**Neurensin-2 (NRSN2) in Homo sapiens [Q9GZP1]**

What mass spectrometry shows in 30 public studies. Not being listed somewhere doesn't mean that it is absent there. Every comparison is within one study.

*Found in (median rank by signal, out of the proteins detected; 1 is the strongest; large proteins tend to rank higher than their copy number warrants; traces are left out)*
  COR-L24 cells: #1400 of 8500 (1 study)
  A549-ACE2 cells: #3000 of 5700 (1 study)
  A549-ACE2 cells (Homo sapiens with Severe acute respiratory syndrome-related coronavirus): #3100 of 5700 (1 study)
  A549-ACE2 cells (Homo sapiens with Severe acute respiratory syndrome coronavirus 2): #3800 of 5700 (1 study)
  Ewing sarcoma cells: #4500 of 7300 (1 study)
  OCI-Ly1 cells: #5300 of 7900 (1 study)
  prefrontal cortex: #5900 of 8500 (1 study)
  T-REx-293 cells: #6100 of 8900 (1 study)

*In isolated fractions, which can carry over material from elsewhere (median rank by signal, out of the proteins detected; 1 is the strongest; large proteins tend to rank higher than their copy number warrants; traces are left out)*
  NB-EBC1 cells, plasma membrane: #960 of 5000 (1 study)
  neuroblastoma xenograft, plasma membrane: #1200 of 4500 (1 study)

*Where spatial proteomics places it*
  Golgi apparatus, including endosome and lysosome: MCF7 cells

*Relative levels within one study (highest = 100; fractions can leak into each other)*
  thyroid cancer cells 100, breast cancer cell lines 55, pancreas cancer cell lines 53, kidney cancer cell lines 46, down to biliary tract cancer cell lines 13
  BT-549 cells 100, HCC1569 cells 69, HCC70 cells 67, SK-BR-3 cells 60, down to HCC1954 cells 33
  HCC38 cells 100, T47D cells 87, HCC1143 cells 77, MCF7 cells 72, down to SUM149PT cells 35
  COG-LL-356h cells 100, HPB-ALL cells 70, CCRF-SB cells 64, 697 cells 45, down to Kasumi-10 cells 7
  COR-L24 cells 100, KYSE-270 cells 4

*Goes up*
  3D culture vs 2D adherent culture, control shGFP cells [human A673 Ewing sarcoma cells]: 1.4-fold (n=3)
  Torin plus ATR inhibitor vs Torin alone [cultured human cells (FamC set)]: 4.3-fold (n=4)
  STM METTL3 inhibitor vs DMSO [cultured human cells]: 1.7-fold (n=4)
  chloroquine vs untreated [human Hap1 cells]: 14-fold (n=2)
  chloroquine vs untreated, both DDI2 knockout [human Hap1 cells]: 7.1-fold (n=2)
  LYSET knockout vs wild type [lysosomes purified from human HEK293T cells]: 2.7-fold (n=3)
  10 mM FAC vs untreated [human Huh7 hepatoma cells]: 2.6-fold (n=4)
  10 mM FAC with copper vs untreated [human Huh7 hepatoma cells]: 2.2-fold (n=4)
  day 14 of neuronal differentiation vs undifferentiated iPSCs [human KOLF2.1J iPSCs differentiated into neurons in culture]: quantified only in day 14 (n=5)
  day 21 of neuronal differentiation vs undifferentiated iPSCs [human KOLF2.1J iPSCs differentiated into neurons in culture]: quantified only in day 21 (n=5)
  MYLIP knockdown vs non-targeting control [lysosomes isolated by Lyso-IP from human K562 CRISPRi cells (total lysosomal extract)]: 1.6-fold (n=3)
  ATP6V1E1 knockdown vs non-targeting control [lysosomes isolated by Lyso-IP from human K562 CRISPRi cells (total lysosomal extract)]: 3.8-fold (n=3)
  palbociclib (7 days) vs DMSO, in serum-containing medium [human MDA-MB-231 breast cancer cells]: 2-fold (n=2)
  DOT1L inhibitor plus EZH2 inhibitor vs DMSO [human OCI-Ly8 diffuse large B cell lymphoma cells]: 2.1-fold (n=4)
  tRNALeu(TAA) transfection vs no tRNA, both with 100 nM camptothecin [human TOV-112D ovarian cancer cells treated with transfection reagent]: 1.9-fold (n=3)
  chloroquine vs untreated [small extracellular vesicles from human triple-negative breast cancer cells]: 2-fold (n=3)
  chloroquine vs untreated, both in MAP1LC3B knockout [small extracellular vesicles from human triple-negative breast cancer cells]: 2.1-fold (n=2)

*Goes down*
  influenza A virus infection (18 h) vs mock [human A549 cells]: quantified only in mock (n=3)
  tubercidin vs DMSO, SARS-CoV infected [human A549-ACE2 cells]: quantified only in SARS-CoV DMSO (n=4)
  Torin vs DMSO [cultured human cells (FamC set)]: 1.4-fold (n=4)
  COX6B1 knockout vs wild type [human HEK293 cells]: quantified only in Wild type (n=3)
  ATP5F1B knockout vs wild type [human HEK293 cells]: 2.6-fold (n=3)
  SDHA knockout vs control [human HEK293 cells]: 2.3-fold (n=3)
  narciclasine (24 h) vs DMSO [human HMC3 microglial cells]: quantified only in DMSO control (n=3)
  DMAG-17 (3 days) vs untreated [proliferative early-passage human IMR90 lung fibroblasts]: quantified only in untreated (n=3)
  ALKAL2 with lorlatinib vs ALKAL2 alone, 24 h [human NB1 neuroblastoma cells]: 1.4-fold (n=2)
  aging vs control [human WI-38 fibroblast cells]: 2.8-fold

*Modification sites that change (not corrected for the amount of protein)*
  S184 phosphorylation (Q9GZP1): 10% serum (10 min) vs untreated [human BT-474 cells]: 3.3-fold higher (n=4)
  S188 phosphorylation (Q9GZP1): 10% serum (10 min) vs untreated [human BT-474 cells]: 3.5-fold higher (n=4)